# Polar metabolites and free fatty acids in liver macrophages of wild-type C57BL/6 mice (negative-ion LC-MS)

Macrophages were isolated from the livers of adult female wild-type C57BL/6 mice and extracted in methanol, acetonitrile and water. The extracts were analysed by reversed-phase LC-MS in negative-ion mode, which favours organic acids, sugar phosphates, nucleotides and free fatty acids. These animals serve as the common background for mouse models of sickle cell disease and beta-thalassemia.

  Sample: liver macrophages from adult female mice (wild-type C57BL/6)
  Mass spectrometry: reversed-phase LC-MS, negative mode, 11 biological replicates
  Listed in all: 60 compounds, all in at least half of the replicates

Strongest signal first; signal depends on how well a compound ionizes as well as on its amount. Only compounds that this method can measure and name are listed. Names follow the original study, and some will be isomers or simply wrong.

1. Palmitic acid
2. FA 18:1
3. Glucose
4. Linoleic acid
5. Stearic acid
6. Arachidonic acid
7. Octanoic acid
8. Lactic acid
9. Citric acid
10. FA 16:1
11. Phosphate
12. Docosahexaenoic acid
13. Myristic acid
14. Dihomo-gamma-linolenic acid
15. alpha-Linolenic acid
16. EPA
17. Docosapentaenoic acid
18. Malic acid
19. UDP
20. Lauric acid
21. Ribose
22. Nonanoic acid
23. Pyruvic acid
24. Taurine
25. IDP
26. Succinic acid
27. FA 14:1
28. Decanoic acid
29. Dehydroascorbic acid
30. Heptanoic acid
31. 5-Oxoproline
32. Aspartic acid
33. Itaconic acid
34. 2-Hydroxyglutaric acid or Citramalic acid
35. Pyrophosphate
36. 5,10-Methenyltetrahydrofolic acid
37. Valeric acid
38. Fumaric acid
39. PRPP
40. Ornithine
41. Butyric acid
42. 3-Phosphonooxypyruvic acid
43. Cysteic acid
44. Fructose 1,6-bisphosphate or Inositol 1,4-bisphosphate
45. Glyceraldehyde 3-phosphate or Dihydroxyacetone phosphate
46. 2-Phosphoglyceric acid or 3-Phosphoglyceric acid
47. Thymidine
48. ATP
49. Arabitol
50. Glucose 6-phosphate
51. Ascorbic acid
52. Dihydrofolic acid
53. 5-Hydroxyisouric acid
54. ADP
55. CTP
56. Phosphoethanolamine
57. 2-Oxoglutaric acid
58. 1,3-Bisphosphoglyceric acid
59. Oxaloacetic acid
60. Inosine

Free long-chain fatty acids dominate, led by palmitic acid, oleic acid (FA 18:1), linoleic acid, stearic acid and arachidonic acid, with lactate, citrate and glucose also prominent. Phosphorylated glycolytic intermediates and nucleotides such as ATP and ADP give weak signals, which is typical of labile metabolites. Saturated free fatty acids such as palmitate and stearate are also common background in solvent extracts, so their prominence should be read with some caution.